Title: Arabidopsis thaliana Paraxanthine methyltransferase 1 (PXMT1)

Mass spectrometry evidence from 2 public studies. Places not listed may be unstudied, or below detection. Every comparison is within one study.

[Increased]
* lon1-1 mutant vs wild type Col-0, in 8-day-old dark-grown seedlings of Arabidopsis thaliana: 2.9× (n=3)
* nitrogen starvation vs control with nitrogen, in Arabidopsis thaliana Col-0 plants: 9.7× (n=4)
* nitrogen starvation vs control with nitrogen, in atg5 knockout, in Arabidopsis thaliana plants: quantified only in atg5 N starvation (n=4)
* nitrogen starvation vs control with nitrogen, in atg7 knockout, in Arabidopsis thaliana plants: 31× (n=4)
* nitrogen starvation vs control with nitrogen, in atg8 nine-gene mutant, in Arabidopsis thaliana plants: 22× (n=4)